**Bordetella pertussis fumC (Fumarate hydratase class II) [Q7W0A2]**

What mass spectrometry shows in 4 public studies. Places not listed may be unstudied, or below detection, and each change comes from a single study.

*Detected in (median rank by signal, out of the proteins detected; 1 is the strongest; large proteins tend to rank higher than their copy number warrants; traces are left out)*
• cultured cells — #460 of 1500 (4 studies, 220 to 850)

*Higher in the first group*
• iron-depleted vs iron-replete medium, wild type [Bordetella pertussis Tohama I cultured in Steiner-Scholte medium]: 12x (n=4)
• iron-depleted vs iron-replete medium, hfq mutant [Bordetella pertussis Tohama I cultured in Steiner-Scholte medium]: 7.1x (n=4)